## Phosphate acyltransferase (plsX), Francisella tularensis [A0Q7J6]

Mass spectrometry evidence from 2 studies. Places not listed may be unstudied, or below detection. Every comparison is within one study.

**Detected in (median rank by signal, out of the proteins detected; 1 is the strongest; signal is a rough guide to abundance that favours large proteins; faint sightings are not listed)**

- cultured cells; no. 140 of 1300 (1 study)

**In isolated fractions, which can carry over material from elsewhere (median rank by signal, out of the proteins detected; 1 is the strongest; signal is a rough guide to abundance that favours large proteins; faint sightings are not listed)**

- cultured cells, membranes; no. 98 of 1100 (1 study)

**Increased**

- lpxD1 null mutant vs wild type, both at 18 °C — membrane-enriched fraction of Francisella tularensis subsp. novicida U112 cultures — 1.5× (n=3)